## 25.3 kDa heat shock protein chloroplastic (ZEAMMB73_Zm00001d031325) in Zea mays

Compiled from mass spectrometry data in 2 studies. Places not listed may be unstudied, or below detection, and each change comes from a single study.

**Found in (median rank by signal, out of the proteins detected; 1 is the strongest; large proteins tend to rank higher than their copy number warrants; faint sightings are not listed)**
  leaf (Zea mays with Bipolaris maydis); no. 290 of 680 (1 study)
  leaf; no. 650 of 1700 (1 study)

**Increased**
  leaves of drought-tolerant popcorn inbred line L71 (Zea mays var. everta); water stress vs well-watered: 2× (n=3)